**Negative-mode lipidome of the thalamus in aged C57BL/6N mice**

The thalamus was dissected from PBS-perfused male and female C57BL/6N mice aged 92 weeks, as part of a ten-region brain atlas. Lipids were extracted with methanol and methyl tert-butyl ether and analysed by reversed-phase LC-MS in negative ion mode.

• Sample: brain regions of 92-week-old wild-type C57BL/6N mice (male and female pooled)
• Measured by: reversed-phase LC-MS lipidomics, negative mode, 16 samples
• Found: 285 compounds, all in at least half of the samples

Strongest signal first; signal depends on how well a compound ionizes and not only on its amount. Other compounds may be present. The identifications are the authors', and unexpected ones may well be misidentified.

1. FA 18:0
2. Arachidonic acid
3. PE 18:0_22:6
4. GlcCer 18:1;O2/24:1
5. PE O-36:3 or PE P-36:2
6. PS 18:0_22:6
7. PE O-40:7
8. PE 18:0_20:4
9. PI 18:0_20:4
10. PE P-36:1 or PE O-36:2
11. Docosahexaenoic acid
12. PE O-38:3 or PE P-38:2
13. PE 18:0_18:1
14. Cer 36:1;O2
15. PE O-41:2 or PE P-41:1
16. PS 18:0_18:1
17. PC 34:1
18. PE O-38:2 or PE P-38:1
19. PE P-34:1 or PE O-34:2
20. PE P-38:4 or PE O-38:5
21. PE O-38:6 or PE P-38:5
22. PE 18:1_18:1
23. PE O-40:8 or PE P-40:7
24. FA 20:1
25. PE O-40:6 or PE P-40:5
26. PE 16:0_18:1
27. PI 16:0_20:4
28. PE 18:1_20:4
29. FA 22:4
30. PE 18:0_22:4
31. GlcCer 18:1;O2/22:0
32. PE O-38:5 or PE P-38:4
33. PE 18:1_22:6
34. PC 38:6
35. PI 18:1_20:4
36. PS 18:1_18:1
37. PS 18:0_20:4
38. GlcCer 41:1;O2
39. Cer 42:2;O2
40. PG 16:0_18:1
41. PI 16:0_18:1
42. PC 36:4
43. PI 18:0_22:6
44. PE O-36:5 or PE P-36:4
45. Palmitoleic acid
46. PC 38:4
47. PC 36:2
48. Cer 38:1;O2
49. PI 16:0_22:6
50. Dihomo-gamma-linolenic acid
51. SM 42:2;O2
52. PE O-40:3 or PE P-40:2
53. Nervonic acid
54. PI 16:0_20:1
55. PE 18:1_20:1
56. Erucic acid
57. FA 24:0
58. PE 22:4_22:6
59. Linoleic acid
60. PE 18:0_20:1
61. LPE 20:4
62. Arachidic acid
63. PC 34:2
64. PI 18:0_22:4
65. Margaric acid
66. PS 16:0_18:1
67. PS 16:0_22:5
68. PG 22:6_22:6
69. PE O-18:0_20:4
70. PE O-34:1 or PE P-34:0
71. PE O-16:0_18:1
72. PE O-18:0_18:1
73. PE O-39:7 or PE P-39:6
74. Behenic acid
75. PE P-38:3 or PE O-38:4
76. PE O-16:0_20:4
77. PE 16:0_22:4
78. OxPS 18:0_20:5+3O
79. PE O-40:2 or PE P-40:1
80. GlcCer 38:1;O2
81. LPE 22:4
82. PE P-40:5 or PE O-40:6
83. PE O-36:2 or PE P-36:1
84. PE O-18:0_20:1
85. PE O-42:7 or PE P-42:6
86. PE 18:1_20:2 or PE 20:1_18:2
87. PG 18:0_20:4
88. PE O-35:2 or PE P-35:1
89. Cer 34:1;O2
90. PE O-34:3 or PE P-34:2
91. FA 23:0
92. PS 22:6_22:6
93. SM 38:1;O2
94. PS 18:0_20:3
95. PE 20:1_20:4
96. FA 20:3
97. PE 18:0_22:5
98. PE O-18:0_22:4
99. Cer 40:1;O2
100. PE O-40:7 or PE P-40:6
101. SM 36:2;O2
102. PE O-16:0_22:4
103. LPI 18:0
104. PG 16:0_16:0
105. FA 20:2
106. PE O-42:3 or PE P-42:2
107. FA 22:5
108. PI 16:0_16:0
109. FA 26:1
110. PE O-42:6 or PE P-42:5
111. PE O-37:3 or PE P-37:2
112. Cholesterol sulfate
113. PS 18:0_20:1
114. PE O-42:5 or PE P-42:4
115. GlcCer 34:2;O2
116. PE P-40:4 or PE O-40:5
117. Lauric acid
118. PC O-34:1
119. PS 18:0_22:5
120. PS 22:4_22:6
121. PC 38:2
122. PC O-34:2
123. PE O-40:9 or PE P-40:8
124. FA 19:0
125. PE O-38:4 or PE P-38:3
126. EPA
127. PE O-40:5 or PE P-40:4
128. PE O-37:2 or PE P-37:1
129. PG 16:0_20:4
130. FA 9:0
131. PI 18:0_18:2
132. PE 34:2
133. PS 40:7
134. PE 17:0_22:6
135. FA 17:1
136. PE O-42:8 or PE P-42:7
137. FA 19:1
138. PE 16:0_16:1
139. PE O-32:1 or PE P-32:0
140. PE 20:0_22:6
141. PS 18:1_20:1
142. PE 18:2_20:4
143. PE P-39:1 or PE O-39:2
144. FA 24:4
145. OxPE 18:1_20:3+1O
146. Cerotic acid
147. PE O-32:2 or PE P-32:1
148. FA 25:0
149. FA 21:0
150. PE O-40:4 or PE P-40:3
151. PE O-39:5 or PE P-39:4
152. PE 16:0_16:0
153. PI 17:0_20:4
154. PE O-38:1 or PE P-38:0
155. PE 18:0_20:2
156. Pentadecylic acid
157. PS 18:1_22:1
158. PG 18:0_18:1
159. PG 18:1_18:1
160. PE 18:1_22:1
161. PI 18:1_22:6
162. PE O-36:1 or PE P-36:0
163. PE O-37:5 or PE P-37:4
164. PE 18:0_22:1
165. PS 18:1_24:1
166. FA 22:3
167. PS 17:0_18:1
168. PE O-35:3 or PE P-35:2
169. PE O-38:7 or PE P-38:6
170. PI 20:1_20:4
171. PC 40:4
172. LPI 20:4
173. Cer 40:2;O2
174. PC 38:3
175. PE 24:0_18:1
176. PS 22:0_18:1
177. PG 20:4_22:6
178. PI 16:0_18:2
179. Capric acid
180. LPG 18:1
181. PI 16:0_20:3
182. FA 24:6
183. PE O-22:2_22:4 or PE P-22:1_22:4
184. LPI 16:0
185. PS 17:1_18:1
186. PE 18:1_24:1
187. PG 18:1_20:4
188. PI 18:0_20:1
189. PE 20:0_20:4
190. PS O-19:0_18:1
191. PG 16:0_22:6
192. PE 18:1_18:3
193. PG 17:0_18:1
194. PS 20:1_22:6
195. PS 22:5_22:6
196. PS 20:4_22:6
197. PI O-18:1_20:4 or PI P-18:0_20:4
198. Montanic acid
199. FA 15:0
200. PE O-18:0_16:0
201. FA 22:2
202. PE 20:4_22:4
203. PI 16:0_20:5
204. PI 18:2_20:4
205. PE 17:1_18:1
206. PE O-42:2 or PE P-42:1
207. PS 16:0_20:4
208. LPS 22:6
209. PI 20:4_20:4
210. PE O-42:4 or PE P-42:3
211. PG 20:4_20:4
212. PE O-18:0_22:1
213. SM 36:0;O2
214. PE 23:0_18:1
215. LPC 18:0
216. LPE 22:5
217. Cer 34:2;O2
218. PI O-16:0_20:4
219. PE 19:0_20:4
220. PC O-36:3
221. PS O-18:1_22:6 or PS P-18:0_22:6
222. PS 15:1_18:1
223. PI O-18:2_20:4 or PI P-18:1_20:4
224. PS 20:4_20:4
225. LPS 18:0
226. PE 18:1_19:1
227. PE 17:1_20:4
228. PE O-36:4 or PE P-36:3
229. PG 18:0_22:6
230. FA 18:2
231. SM 40:1;O2
232. FA 24:2
233. PI 20:4_22:6
234. PE 34:3
235. PE O-33:2 or PE P-33:1
236. PE O-37:7 or PE P-37:6
237. PG 18:1_18:2
238. PE O-17:0_22:6
239. FA 13:0
240. PI 20:3_20:4
241. LPG 22:6
242. Physeteric acid
243. PG 16:1_18:1
244. PE O-36:6 or PE P-36:5
245. LPS 18:1
246. PI 19:0_20:4
247. PI O-18:0_20:4
248. PG 18:1_22:6
249. FA 21:1
250. SM 42:3;O2
251. FA 24:5
252. PC O-36:4
253. PE 14:0_22:6
254. PI 17:0_22:6
255. PE 36:0
256. Cer 42:1;O2
257. PA 16:0_18:1
258. PG 22:4_22:6
259. FA 11:0
260. PE O-40:1 or PE P-40:0
261. PI 16:0_16:1
262. PI 14:0_16:0
263. Cer 34:0;O2
264. GM3 36:1;O2
265. PI O-16:0_22:6
266. FA 18:5
267. Cer 40:0;O2
268. FA 16:3
269. PC O-36:5
270. LPI 22:6
271. PE O-18:0_20:0
272. PE 20:1_20:2 or PE 18:1_22:2
273. FA 15:1
274. PG 22:5_22:6
275. PE O-32:3 or PE P-32:2
276. PS 41:6
277. PA 16:0_20:4
278. FA 16:2
279. Linolenic acid
280. Cer 32:1;O2
281. PI 18:0_22:5
282. PG 16:0_17:0
283. PE O-38:8 or PE P-38:7
284. PS O-16:1_18:1 or PS P-16:0_18:1
285. PE 18:0_20:0

Stearate-containing PE and PS species with docosahexaenoate or arachidonate lead the intact lipids, alongside plasmalogen PE species. Hexosylceramide 24:1 and ceramide 36:1 are also prominent, in keeping with the myelinated fibre tracts that run through the thalamus.